== MRPL58 – Large ribosomal subunit protein mL62, Sus scrofa ==

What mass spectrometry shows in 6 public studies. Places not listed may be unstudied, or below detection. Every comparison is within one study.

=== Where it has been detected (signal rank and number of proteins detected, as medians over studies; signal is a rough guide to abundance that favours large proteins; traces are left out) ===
- anterior pituitary cells [no. 1900 of 6400 (1 study)]
- pancreatic ductal organoids [no. 3300 of 8300 (1 study)]
- liver [no. 3000 of 5600 (1 study)]
- longissimus dorsi muscle [no. 3000 of 5100 (1 study)]
- pancreas [no. 4200 of 6500 (2 studies, 4000 to 4400)]